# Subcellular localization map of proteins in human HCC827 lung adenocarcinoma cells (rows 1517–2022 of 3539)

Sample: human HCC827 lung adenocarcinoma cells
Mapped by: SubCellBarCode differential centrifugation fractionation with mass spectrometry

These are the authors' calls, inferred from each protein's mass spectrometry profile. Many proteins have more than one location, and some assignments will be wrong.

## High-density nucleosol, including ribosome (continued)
NSUN2 (RNA cytosine C(5)-methyltransferase NSUN2); NSUN5 (28S rRNA (cytosine-C(5))-methyltransferase); NUFIP1 (FMR1-interacting protein NUFIP1); NUSAP1 (Nucleolar and spindle-associated protein 1); PABPC1 (Polyadenylate-binding protein 1); PABPC4 (Polyadenylate-binding protein 4); PATZ1 (POZ-, AT hook-, and zinc finger-containing protein 1); PCGF2 (Polycomb group RING finger protein 2); PHC2 (Polyhomeotic-like protein 2); PHF12 (PHD finger protein 12); PHF20 (PHD finger protein 20); PHF6 (PHD finger protein 6); PLRG1 (Pleiotropic regulator 1); POLR1E (DNA-directed RNA polymerase I subunit RPA49).
POLR3A (DNA-directed RNA polymerase III subunit RPC1); POLR3B (DNA-directed RNA polymerase III subunit RPC2); POLR3D (DNA-directed RNA polymerase III subunit RPC4); POP1 (Ribonucleases P/MRP protein subunit POP1); POP4 (Ribonuclease P protein subunit p29); POP7 (Ribonuclease P protein subunit p20); PRDM15 (PR domain zinc finger protein 15); PRKRA (Interferon-inducible double-stranded RNA-dependent protein kinase activator A); PRPF19 (Pre-mRNA-processing factor 19); PRPF3 (U4/U6 small nuclear ribonucleoprotein Prp3); PRPF31 (U4/U6 small nuclear ribonucleoprotein Prp31); PRPF4 (U4/U6 small nuclear ribonucleoprotein Prp4); PRPF6 (Pre-mRNA-processing factor 6); PRPF8 (Pre-mRNA-processing-splicing factor 8).
PRR3 (Proline-rich protein 3); PRRC2A (Protein PRRC2A); PRRC2B (Protein PRRC2B); PRRC2C (Protein PRRC2C); PTBP1 (Polypyrimidine tract-binding protein 1); PUM2 (Pumilio homolog 2); PURA (Transcriptional activator protein Pur-alpha); PURB (Transcriptional regulator protein Pur-beta); RAB11FIP1 (Rab11 family-interacting protein 1); RAB11FIP5 (Rab11 family-interacting protein 5); RBAK (RB-associated KRAB zinc finger protein); RBM10 (RNA-binding protein 10); RBM3 (RNA-binding protein 3); RBM42 (RNA-binding protein 42).
RBM47 (RNA-binding protein 47); RBM7 (RNA-binding protein 7); RBMS1 (RNA-binding motif, single-stranded-interacting protein 1); RBMS2 (RNA-binding motif, single-stranded-interacting protein 2); RBMX2 (RNA-binding motif protein, X-linked 2); RC3H1 (Roquin-1); RC3H2 (Roquin-2); RECQL4 (ATP-dependent DNA helicase Q4); RECQL5 (ATP-dependent DNA helicase Q5); REST (RE1-silencing transcription factor); RFC1 (Replication factor C subunit 1); RFC2 (Replication factor C subunit 2); RFC3 (Replication factor C subunit 3); RFC4 (Replication factor C subunit 4).
RFC5 (Replication factor C subunit 5); RNF10 (E3 ubiquitin-protein ligase RNF10); RNF2 (E3 ubiquitin-protein ligase RING2); RNPC3 (RNA-binding region-containing protein 3); RPL10 (Large ribosomal subunit protein uL16); RPL10A (Large ribosomal subunit protein uL1); RPL11 (Large ribosomal subunit protein uL5); RPL12 (Large ribosomal subunit protein uL11); RPL13 (Large ribosomal subunit protein eL13); RPL13A (Large ribosomal subunit protein uL13); RPL14 (Large ribosomal subunit protein eL14); RPL15 (Large ribosomal subunit protein eL15); RPL18 (Large ribosomal subunit protein eL18); RPL18A (Large ribosomal subunit protein eL20).
RPL19 (Large ribosomal subunit protein eL19); RPL21 (Large ribosomal subunit protein eL21); RPL22 (Large ribosomal subunit protein eL22); RPL22L1 (Ribosomal protein eL22-like); RPL23A (Large ribosomal subunit protein uL23); RPL24 (Large ribosomal subunit protein eL24); RPL26 (Large ribosomal subunit protein uL24); RPL27 (Large ribosomal subunit protein eL27); RPL27A (Large ribosomal subunit protein uL15); RPL28 (Large ribosomal subunit protein eL28); RPL29 (Large ribosomal subunit protein eL29); RPL3 (Large ribosomal subunit protein uL3); RPL30 (Large ribosomal subunit protein eL30); RPL31 (Large ribosomal subunit protein eL31).
RPL32 (Large ribosomal subunit protein eL32); RPL34 (Large ribosomal subunit protein eL34); RPL35 (Large ribosomal subunit protein uL29); RPL35A (Large ribosomal subunit protein eL33); RPL36 (Large ribosomal subunit protein eL36); RPL36AL (Ribosomal protein eL42-like); RPL37 (Large ribosomal subunit protein eL37); RPL37A (Large ribosomal subunit protein eL43); RPL3L (Ribosomal protein uL3-like); RPL4 (Large ribosomal subunit protein uL4); RPL5 (Large ribosomal subunit protein uL18); RPL6 (Large ribosomal subunit protein eL6); RPL7 (Large ribosomal subunit protein uL30); RPL7A (Large ribosomal subunit protein eL8).
RPL8 (Large ribosomal subunit protein uL2); RPLP0 (Large ribosomal subunit protein uL10); RPLP2 (Large ribosomal subunit protein P2); RPP25 (Ribonuclease P protein subunit p25); RPP25L (Ribonuclease P protein subunit p25-like protein); RPP30 (Ribonuclease P protein subunit p30); RPP40 (Ribonuclease P protein subunit p40); RPS10 (Small ribosomal subunit protein eS10); RPS11 (Small ribosomal subunit protein uS17); RPS12 (Small ribosomal subunit protein eS12); RPS13 (Small ribosomal subunit protein uS15); RPS14 (Small ribosomal subunit protein uS11); RPS15 (Small ribosomal subunit protein uS19); RPS15A (Small ribosomal subunit protein uS8).
RPS16 (Small ribosomal subunit protein uS9); RPS18 (Small ribosomal subunit protein uS13); RPS19 (Small ribosomal subunit protein eS19); RPS2 (Small ribosomal subunit protein uS5); RPS20 (Small ribosomal subunit protein uS10); RPS23 (Small ribosomal subunit protein uS12); RPS24 (Small ribosomal subunit protein eS24); RPS25 (Small ribosomal subunit protein eS25); RPS26 (Small ribosomal subunit protein eS26); RPS27A (Ubiquitin-ribosomal protein eS31 fusion protein); RPS28 (Small ribosomal subunit protein eS28); RPS29 (Small ribosomal subunit protein uS14); RPS3 (Small ribosomal subunit protein uS3); RPS3A (Small ribosomal subunit protein eS1).
RPS4X (Small ribosomal subunit protein eS4, X isoform); RPS5 (Small ribosomal subunit protein uS7); RPS6 (Small ribosomal subunit protein eS6); RPS7 (Small ribosomal subunit protein eS7); RPS8 (Small ribosomal subunit protein eS8); RSBN1 (Lysine-specific demethylase 9); RSBN1L (Lysine-specific demethylase RSBN1L); SAP130 (Histone deacetylase complex subunit SAP130); SAP30L (Histone deacetylase complex subunit SAP30L); SART1 (U4/U6.U5 tri-snRNP-associated protein 1); SCMH1 (Polycomb protein SCMH1); SECISBP2 (Selenocysteine insertion sequence-binding protein 2); SECISBP2L (Selenocysteine insertion sequence-binding protein 2-like); SETX (Probable helicase senataxin).
SHPRH (E3 ubiquitin-protein ligase SHPRH); SIN3A (Paired amphipathic helix protein Sin3a); SNRNP200 (U5 small nuclear ribonucleoprotein 200 kDa helicase); SP2 (Transcription factor Sp2); SPATS2 (Spermatogenesis-associated serine-rich protein 2); SPATS2L (SPATS2-like protein); SPTY2D1 (Protein SPT2 homolog); SRBD1 (S1 RNA-binding domain-containing protein 1); SRPK1 (SRSF protein kinase 1); SRPK2 (SRSF protein kinase 2); SRSF1 (Serine/arginine-rich splicing factor 1); SRSF3 (Serine/arginine-rich splicing factor 3); SRSF4 (Serine/arginine-rich splicing factor 4); SRSF5 (Serine/arginine-rich splicing factor 5).
SRSF6 (Serine/arginine-rich splicing factor 6); SS18L2 (SS18-like protein 2); SSX2IP (Afadin- and alpha-actinin-binding protein); STAU1 (Double-stranded RNA-binding protein Staufen homolog 1); STAU2 (Double-stranded RNA-binding protein Staufen homolog 2); SUDS3 (Sin3 histone deacetylase corepressor complex component SDS3); SUPT20H (Transcription factor SPT20 homolog); SUPT3H (Transcription initiation protein SPT3 homolog); SYNCRIP (Heterogeneous nuclear ribonucleoprotein Q); TADA1 (Transcriptional adapter 1); TADA2B (Transcriptional adapter 2-beta); TADA3 (Transcriptional adapter 3); TAF1A (TATA box-binding protein-associated factor RNA polymerase I subunit A); TAF1B (TATA box-binding protein-associated factor RNA polymerase I subunit B).
TAF1C (TATA box-binding protein-associated factor RNA polymerase I subunit C); TAF1D (TATA box-binding protein-associated factor RNA polymerase I subunit D); TAF5L (TAF5-like RNA polymerase II p300/CBP-associated factor-associated factor 65 kDa subunit 5L); TAF6L (TAF6-like RNA polymerase II p300/CBP-associated factor-associated factor 65 kDa subunit 6L); TARBP2 (RISC-loading complex subunit TARBP2); TASP1 (Threonine aspartase 1); TDRD3 (Tudor domain-containing protein 3); TERF1 (Telomeric repeat-binding factor 1); TERF2 (Telomeric repeat-binding factor 2); THAP11 (THAP domain-containing protein 11); THOC5 (THO complex subunit 5); THOC6 (THO complex subunit 6); THRAP3 (Thyroid hormone receptor-associated protein 3); TICRR (Treslin).
TNRC6A (Trinucleotide repeat-containing gene 6A protein); TOE1 (Target of EGR1 protein 1); TOP1 (DNA topoisomerase 1); TOP3B (DNA topoisomerase 3-beta-1); TRIM56 (E3 ubiquitin-protein ligase TRIM56); TRIP12 (E3 ubiquitin-protein ligase TRIP12); TRMT1L (tRNA (guanine(27)-N(2))-dimethyltransferase); TRMT2A (tRNA (uracil-5-)-methyltransferase homolog A); TRMT6 (tRNA (adenine(58)-N(1))-methyltransferase non-catalytic subunit TRM6); TRMT61A (tRNA (adenine(58)-N(1))-methyltransferase catalytic subunit TRMT61A); TRRAP (Transformation/transcription domain-associated protein); TSPYL1 (Testis-specific Y-encoded-like protein 1); TXNL4A (Thioredoxin-like protein 4A); UBA52 (Ubiquitin-ribosomal protein eL40 fusion protein).
UPF3B (Regulator of nonsense transcripts 3B); USP39 (Ubiquitin carboxyl-terminal hydrolase 39); WDR24 (GATOR2 complex protein WDR24): UniProt's location: lysosome; WDR25 (WD repeat-containing protein 25); WDR5 (WD repeat-containing protein 5); WDR76 (WD repeat-containing protein 76); WRN (Bifunctional 3'-5' exonuclease/ATP-dependent helicase WRN); XRCC6 (X-ray repair cross-complementing protein 6); YBX1 (Y-box-binding protein 1); YBX3 (Y-box-binding protein 3); YTHDC2 (3'-5' RNA helicase YTHDC2); YTHDF1 (YTH domain-containing family protein 1); ZBTB21 (Zinc finger and BTB domain-containing protein 21); ZBTB24 (Zinc finger and BTB domain-containing protein 24).
ZBTB7A (Zinc finger and BTB domain-containing protein 7A); ZC3H4 (Zinc finger CCCH domain-containing protein 4); ZC3H6 (Zinc finger CCCH domain-containing protein 6); ZC3H7B (Zinc finger CCCH domain-containing protein 7B); ZC3H8 (Zinc finger CCCH domain-containing protein 8); ZC3HAV1 (Zinc finger CCCH-type antiviral protein 1); ZCCHC17 (Zinc finger CCHC domain-containing protein 17); ZCCHC3 (Zinc finger CCHC domain-containing protein 3); ZCCHC4 (rRNA N(6)-adenosine-methyltransferase ZCCHC4); ZCCHC8 (Zinc finger CCHC domain-containing protein 8); ZCRB1 (Zinc finger CCHC-type and RNA-binding motif-containing protein 1); ZFAT (Zinc finger protein ZFAT); ZFC3H1 (Zinc finger C3H1 domain-containing protein); ZFP3 (Zinc finger protein 3 homolog).
ZFP64 (Zinc finger protein 64); ZKSCAN4 (Zinc finger protein with KRAB and SCAN domains 4); ZMAT5 (Zinc finger matrin-type protein 5); ZNF101 (Zinc finger protein 101); ZNF121 (Zinc finger protein 121); ZNF142 (Zinc finger protein 142); ZNF146 (Zinc finger protein OZF); ZNF189 (Zinc finger protein 189); ZNF22 (Zinc finger protein 22); ZNF274 (Neurotrophin receptor-interacting factor homolog); ZNF276 (Zinc finger protein 276); ZNF28 (Zinc finger protein 28); ZNF281 (Zinc finger protein 281); ZNF304 (Zinc finger protein 304).
ZNF317 (Zinc finger protein 317); ZNF335 (Zinc finger protein 335); ZNF33A (Zinc finger protein 33A); ZNF346 (Zinc finger protein 346); ZNF358 (Zinc finger protein 358); ZNF385A (Zinc finger protein 385A); ZNF407 (Zinc finger protein 407); ZNF48 (Zinc finger protein 48); ZNF496 (Zinc finger protein 496); ZNF574 (Zinc finger protein 574); ZNF584 (Zinc finger protein 584); ZNF592 (Zinc finger protein 592); ZNF593 (Zinc finger protein 593); ZNF629 (Zinc finger protein 629).
ZNF652 (Zinc finger protein 652); ZNF668 (Zinc finger protein 668); ZNF672 (Zinc finger protein 672); ZNF689 (Zinc finger protein 689); ZNF692 (Zinc finger protein 692); ZNF7 (Zinc finger protein 7); ZNF707 (Zinc finger protein 707); ZNF746 (Zinc finger protein 746); ZNF768 (Zinc finger protein 768); ZNF770 (Zinc finger protein 770); ZNF771 (Zinc finger protein 771); ZNF777 (Zinc finger protein 777); ZNF787 (Zinc finger protein 787); ZNF800 (Zinc finger protein 800).
ZNHIT3 (Zinc finger HIT domain-containing protein 3); ZNHIT6 (Box C/D snoRNA protein 1); ZSCAN21 (Zinc finger and SCAN domain-containing protein 21); ZSCAN29 (Zinc finger and SCAN domain-containing protein 29); ZXDC (Zinc finger protein ZXDC).

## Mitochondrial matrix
AARS2 (Alanine--tRNA ligase, mitochondrial); AASS (Alpha-aminoadipic semialdehyde synthase, mitochondrial); ABAT (4-aminobutyrate aminotransferase, mitochondrial); ABHD10 (Palmitoyl-protein thioesterase ABHD10, mitochondrial); ABHD11 (sn-1-specific diacylglycerol lipase ABHD11); ACAA2 (3-ketoacyl-CoA thiolase, mitochondrial); ACAD10 (Acyl-CoA dehydrogenase family member 10); ACAD8 (Isobutyryl-CoA dehydrogenase, mitochondrial); ACADM (Medium-chain specific acyl-CoA dehydrogenase, mitochondrial); ACADS (Short-chain specific acyl-CoA dehydrogenase, mitochondrial); ACADSB (Short/branched chain specific acyl-CoA dehydrogenase, mitochondrial); ACADVL (Very long-chain specific acyl-CoA dehydrogenase, mitochondrial); ACAT1 (Acetyl-CoA acetyltransferase, mitochondrial); ACO2 (Aconitate hydratase, mitochondrial); ACOT13 (Acyl-coenzyme A thioesterase 13); ACOT2 (Acyl-coenzyme A thioesterase 2, mitochondrial); ACOT9 (Acyl-coenzyme A thioesterase 9, mitochondrial); ACSF2 (Medium-chain acyl-CoA ligase ACSF2, mitochondrial); ACSF3 (Malonate--CoA ligase ACSF3, mitochondrial); ACSS1 (Acetyl-coenzyme A synthetase 2-like, mitochondrial); AK3 (GTP:AMP phosphotransferase AK3, mitochondrial); AK4 (Adenylate kinase 4, mitochondrial); ALAS1 (5-aminolevulinate synthase, non-specific, mitochondrial).
ALDH18A1 (Delta-1-pyrroline-5-carboxylate synthase); ALDH1B1 (Aldehyde dehydrogenase X, mitochondrial); ALDH1L2 (Mitochondrial 10-formyltetrahydrofolate dehydrogenase); ALDH2 (Aldehyde dehydrogenase, mitochondrial); ALDH4A1 (Delta-1-pyrroline-5-carboxylate dehydrogenase, mitochondrial); ALDH5A1 (Succinate-semialdehyde dehydrogenase, mitochondrial); ALDH6A1 (Methylmalonate-semialdehyde/malonate-semialdehyde dehydrogenase [acylating], mitochondrial); ALKBH7 (Alpha-ketoglutarate-dependent dioxygenase alkB homolog 7, mitochondrial); ARG2 (Arginase-2, mitochondrial); ATPAF1 (ATP synthase mitochondrial F1 complex assembly factor 1); ATPAF2 (ATP synthase mitochondrial F1 complex assembly factor 2); AUH (Methylglutaconyl-CoA hydratase, mitochondrial); BCAT2 (Branched-chain-amino-acid aminotransferase, mitochondrial); BCKDHB (2-oxoisovalerate dehydrogenase subunit beta, mitochondrial); BCKDK (Branched-chain alpha-ketoacid dehydrogenase kinase); BOLA3 (BolA-like protein 3); BPHL (Serine hydrolase BPHL); C1QBP (Complement component 1 Q subcomponent-binding protein, mitochondrial); C1orf226 (Uncharacterized protein C1orf226); C8orf82 (UPF0598 protein C8orf82); CARS2 (Probable cysteine--tRNA ligase, mitochondrial); CBR4 (3-oxoacyl-[acyl-carrier-protein] reductase); CDK5RAP1 (Mitochondrial tRNA methylthiotransferase CDK5RAP1).
CLPB (Mitochondrial disaggregase); CLPP (ATP-dependent Clp protease proteolytic subunit, mitochondrial); CLPX (ATP-dependent clpX-like chaperone, mitochondrial); CMC1 (COX assembly mitochondrial protein homolog); COQ9 (Ubiquinone biosynthesis protein COQ9, mitochondrial); CPT2 (Carnitine O-palmitoyltransferase 2, mitochondrial); CRAT (Carnitine O-acetyltransferase); CS (Citrate synthase, mitochondrial); D2HGDH (D-2-hydroxyglutarate dehydrogenase, mitochondrial); DARS2 (Aspartate--tRNA ligase, mitochondrial); DECR1 (2,4-dienoyl-CoA reductase [(3E)-enoyl-CoA-producing], mitochondrial); DGUOK (Deoxyguanosine kinase, mitochondrial); DHTKD1 (2-oxoadipate dehydrogenase complex component E1); EARS2 (Nondiscriminating glutamyl-tRNA synthetase EARS2, mitochondrial); ECH1 (Delta(3,5)-Delta(2,4)-dienoyl-CoA isomerase, mitochondrial); ECHDC2 (Enoyl-CoA hydratase domain-containing protein 2, mitochondrial); ECHDC3 (Enoyl-CoA hydratase domain-containing protein 3, mitochondrial); ECHS1 (Enoyl-CoA hydratase, mitochondrial); ECI1 (Enoyl-CoA delta isomerase 1, mitochondrial); EPB41 (Protein 4.1): UniProt's location: cytoplasm and cytoskeleton; ETFA (Electron transfer flavoprotein subunit alpha, mitochondrial); ETFB (Electron transfer flavoprotein subunit beta); ETHE1 (Persulfide dioxygenase ETHE1, mitochondrial).
FAHD1 (Oxaloacetate tautomerase FAHD1, mitochondrial); FAHD2B (Oxaloacetate tautomerase FAHD2B, mitochondrial); FASTKD1 (FAST kinase domain-containing protein 1, mitochondrial); FASTKD2 (FAST kinase domain-containing protein 2, mitochondrial); FASTKD5 (FAST kinase domain-containing protein 5, mitochondrial); FDXR (NADPH:adrenodoxin oxidoreductase, mitochondrial); FECH (Ferrochelatase, mitochondrial); FXN (Frataxin, mitochondrial); GCAT (2-amino-3-ketobutyrate coenzyme A ligase, mitochondrial); GCDH (Glutaryl-CoA dehydrogenase, mitochondrial); GCSH (Glycine cleavage system H protein, mitochondrial); GFM1 (Elongation factor G, mitochondrial); GFM2 (Ribosome-releasing factor 2, mitochondrial); GLDC (Glycine dehydrogenase (decarboxylating), mitochondrial); GLRX5 (Glutaredoxin-related protein 5, mitochondrial); GLS (Glutaminase kidney isoform, mitochondrial); GLUD1 (Glutamate dehydrogenase 1, mitochondrial); GOT2 (Aspartate aminotransferase, mitochondrial); GPT2 (Alanine aminotransferase 2); GRPEL1 (GrpE protein homolog 1, mitochondrial); GRPEL2 (GrpE protein homolog 2, mitochondrial); GTPBP3 (5-taurinomethyluridine-[tRNA] synthase subunit GTPB3, mitochondrial); GTPBP6 (Putative GTP-binding protein 6).
GUF1 (Translation factor GUF1, mitochondrial); HADH (Hydroxyacyl-coenzyme A dehydrogenase, mitochondrial); HARS2 (Histidine--tRNA ligase, mitochondrial); HDHD3 (Haloacid dehalogenase-like hydrolase domain-containing protein 3); HIBADH (3-hydroxyisobutyrate dehydrogenase, mitochondrial); HIBCH (3-hydroxyisobutyryl-CoA hydrolase, mitochondrial); HINT2 (Adenosine 5'-monophosphoramidase HINT2); HIP1 (Huntingtin-interacting protein 1): UniProt's location: cytoplasm and nucleus; HK1 (Hexokinase-1); HMGCL (Hydroxymethylglutaryl-CoA lyase, mitochondrial); HSCB (Iron-sulfur cluster co-chaperone protein HscB); HSD17B10 (3-hydroxyacyl-CoA dehydrogenase type-2); HSD17B8 ((3R)-3-hydroxyacyl-CoA dehydrogenase); HSDL2 (Hydroxysteroid dehydrogenase-like protein 2); HSPA9 (Stress-70 protein, mitochondrial); HSPD1 (60 kDa heat shock protein, mitochondrial); HSPE1 (10 kDa heat shock protein, mitochondrial); IARS2 (Isoleucine--tRNA ligase, mitochondrial); IBA57 (Iron-sulfur cluster assembly factor IBA57, mitochondrial); IDH2 (Isocitrate dehydrogenase [NADP], mitochondrial); IDH3A (Isocitrate dehydrogenase [NAD] subunit alpha, mitochondrial); IDH3B (Isocitrate dehydrogenase [NAD] subunit beta, mitochondrial); IDH3G (Isocitrate dehydrogenase [NAD] subunit gamma, mitochondrial).
ISCU (Iron-sulfur cluster assembly enzyme ISCU); ISOC2 (Isochorismatase domain-containing protein 2): UniProt's location: cytoplasm and nucleus; IVD (Isovaleryl-CoA dehydrogenase, mitochondrial); KIF14 (Kinesin-like protein KIF14): UniProt's location: nucleus and cytoplasm; L2HGDH (L-2-hydroxyglutarate dehydrogenase, mitochondrial); LARS2 (Leucine--tRNA ligase, mitochondrial); LIAS (Lipoyl synthase, mitochondrial); LONP1 (Lon protease homolog, mitochondrial); LRPPRC (Leucine-rich PPR motif-containing protein, mitochondrial); LYRM4 (LYR motif-containing protein 4); LYRM7 (Complex III assembly factor LYRM7); MACROD1 (ADP-ribose glycohydrolase MACROD1): UniProt's location: nucleus; MALSU1 (Mitochondrial assembly of ribosomal large subunit protein 1); MARS2 (Methionine--tRNA ligase, mitochondrial); MCCC1 (Methylcrotonoyl-CoA carboxylase subunit alpha, mitochondrial); MCCC2 (Methylcrotonoyl-CoA carboxylase beta chain, mitochondrial); MCEE (Methylmalonyl-CoA epimerase, mitochondrial); MDH2 (Malate dehydrogenase, mitochondrial); ME2 (NAD-dependent malic enzyme, mitochondrial); ME3 (NADP-dependent malic enzyme, mitochondrial); MECR (Enoyl-[acyl-carrier-protein] reductase, mitochondrial); METAP1D (Methionine aminopeptidase 1D, mitochondrial); METTL15 (12S rRNA N(4)-cytidine methyltransferase METTL15).
MGME1 (Mitochondrial genome maintenance exonuclease 1); MIPEP (Mitochondrial intermediate peptidase); MLYCD (Malonyl-CoA decarboxylase, mitochondrial); MMAA (Methylmalonic aciduria type A protein, mitochondrial); MMAB (Corrinoid adenosyltransferase MMAB); MRRF (Ribosome-recycling factor, mitochondrial); MSRB2 (Methionine-R-sulfoxide reductase B2, mitochondrial); MTFMT (Methionyl-tRNA formyltransferase, mitochondrial); MTG1 (Mitochondrial ribosome-associated GTPase 1); MTG2 (Mitochondrial ribosome-associated GTPase 2); MTHFD1L (Monofunctional C1-tetrahydrofolate synthase, mitochondrial); MTHFD2 (Bifunctional methylenetetrahydrofolate dehydrogenase/cyclohydrolase, mitochondrial); MTIF2 (Translation initiation factor IF-2, mitochondrial); MTIF3 (Translation initiation factor IF-3, mitochondrial); MTO1 (5-taurinomethyluridine-[tRNA] synthase subunit MTO1, mitochondrial); MTRF1 (Peptide chain release factor 1, mitochondrial); MTRF1L (Peptide chain release factor 1-like, mitochondrial); NADK2 (NAD kinase 2, mitochondrial); NARS2 (Asparaginyl-tRNA synthetase); NDUFA2 (NADH dehydrogenase [ubiquinone] 1 alpha subcomplex subunit 2); NDUFAB1 (Acyl carrier protein, mitochondrial); NDUFAF5 (Arginine-hydroxylase NDUFAF5, mitochondrial); NDUFAF7 (Protein arginine methyltransferase NDUFAF7, mitochondrial).
NFS1 (Cysteine desulfurase); NFU1 (NFU1 iron-sulfur cluster scaffold homolog, mitochondrial); NIPSNAP1 (Protein NipSnap homolog 1); NIPSNAP3A (Protein NipSnap homolog 3A): UniProt's location: cytoplasm and cytosol; NME6 (Nucleoside diphosphate kinase 6); NOS1AP (Carboxyl-terminal PDZ ligand of neuronal nitric oxide synthase protein): UniProt's location: cell projection and filopodium; NSUN3 (tRNA (cytosine(34)-C(5))-methyltransferase, mitochondrial); NT5DC2 (5'-nucleotidase domain-containing protein 2): UniProt's location: cytoplasm; NT5DC3 (5'-nucleotidase domain-containing protein 3); NUBPL (Iron-sulfur cluster transfer protein NUBPL); NUDT19 (Acyl-coenzyme A diphosphatase NUDT19): UniProt's location: peroxisome; NUDT6 (Nucleoside diphosphate-linked moiety X motif 6); NUDT8 (Mitochondrial coenzyme A diphosphatase NUDT8); OAT (Ornithine aminotransferase, mitochondrial); OSGEPL1 (tRNA N6-adenosine threonylcarbamoyltransferase, mitochondrial); OXCT1 (Succinyl-CoA:3-ketoacid coenzyme A transferase 1, mitochondrial); OXLD1 (Oxidoreductase-like domain-containing protein 1); OXNAD1 (Oxidoreductase NAD-binding domain-containing protein 1); OXSM (3-oxoacyl-[acyl-carrier-protein] synthase, mitochondrial); PALM3 (Paralemmin-3): UniProt's location: cytoplasm and cell membrane; PARS2 (Probable proline--tRNA ligase, mitochondrial); PC (Pyruvate carboxylase, mitochondrial); PCCA (Propionyl-CoA carboxylase alpha chain, mitochondrial).
PCCB (Propionyl-CoA carboxylase beta chain, mitochondrial); PCK2 (Phosphoenolpyruvate carboxykinase [GTP], mitochondrial); PDK1 ([Pyruvate dehydrogenase (acetyl-transferring)] kinase isozyme 1, mitochondrial); PDK2 ([Pyruvate dehydrogenase (acetyl-transferring)] kinase isozyme 2, mitochondrial); PDK3 ([Pyruvate dehydrogenase (acetyl-transferring)] kinase isozyme 3, mitochondrial); PDP1 ([Pyruvate dehydrogenase [acetyl-transferring]]-phosphatase 1, mitochondrial); PDP2 ([Pyruvate dehydrogenase [acetyl-transferring]]-phosphatase 2, mitochondrial); PDPR (Pyruvate dehydrogenase phosphatase regulatory subunit, mitochondrial); PDSS1 (All trans-polyprenyl-diphosphate synthase PDSS1); PDSS2 (All trans-polyprenyl-diphosphate synthase PDSS2); PITRM1 (Presequence protease, mitochondrial); PKP4 (Plakophilin-4): UniProt's location: cell junction and desmosome; PLEKHA5 (Pleckstrin homology domain-containing family A member 5): UniProt's location: cytoplasm; PMPCA (Mitochondrial-processing peptidase subunit alpha); PMPCB (Mitochondrial-processing peptidase subunit beta); PNPT1 (Polyribonucleotide nucleotidyltransferase 1, mitochondrial); POLDIP2 (Polymerase delta-interacting protein 2); POLG (DNA polymerase subunit gamma-1); POLG2 (DNA polymerase subunit gamma-2); PPA2 (Inorganic pyrophosphatase 2, mitochondrial); PPIF (Peptidyl-prolyl cis-trans isomerase F, mitochondrial); PPTC7 (Protein phosphatase PTC7 homolog); PRDX3 (Thioredoxin-dependent peroxide reductase, mitochondrial).
PTGES2 (Prostaglandin E synthase 2): UniProt's location: Golgi and cytoplasm; PYCR1 (Pyrroline-5-carboxylate reductase 1, mitochondrial); PYCR2 (Pyrroline-5-carboxylate reductase 2); QRSL1 (Glutamyl-tRNA(Gln) amidotransferase subunit A, mitochondrial); RARS2 (Probable arginine--tRNA ligase, mitochondrial); RSAD1 (Radical S-adenosyl methionine domain-containing protein 1, mitochondrial); RTN4IP1 (NAD(P)H oxidoreductase RTN4IP1, mitochondrial); SARS2 (Serine--tRNA ligase, mitochondrial); SDR39U1 (Epimerase family protein SDR39U1); SHMT2 (Serine hydroxymethyltransferase, mitochondrial); SIRT3 (NAD-dependent protein deacetylase sirtuin-3, mitochondrial); SLIRP (SRA stem-loop-interacting RNA-binding protein, mitochondrial); SPATA20 (Spermatogenesis-associated protein 20): UniProt's location: secreted; SPRYD4 (SPRY domain-containing protein 4); SUCLA2 (Succinate--CoA ligase [ADP-forming] subunit beta, mitochondrial); SUCLG1 (Succinate--CoA ligase [ADP/GDP-forming] subunit alpha, mitochondrial); SUCLG2 (Succinate--CoA ligase [GDP-forming] subunit beta, mitochondrial); SUGCT (Succinyl-CoA:glutarate CoA-transferase); SUPV3L1 (ATP-dependent RNA helicase SUPV3L1, mitochondrial); TACO1 (Translational activator of cytochrome c oxidase 1); TARS2 (Threonine--tRNA ligase, mitochondrial); TBRG4 (FAST kinase domain-containing protein 4); TCAIM (T-cell activation inhibitor, mitochondrial).
TFB2M (Dimethyladenosine transferase 2, mitochondrial); THEM4 (Acyl-coenzyme A thioesterase THEM4); THNSL1 (Threonine synthase-like 1); TMLHE (Trimethyllysine dioxygenase, mitochondrial); TRAP1 (Heat shock protein 75 kDa, mitochondrial).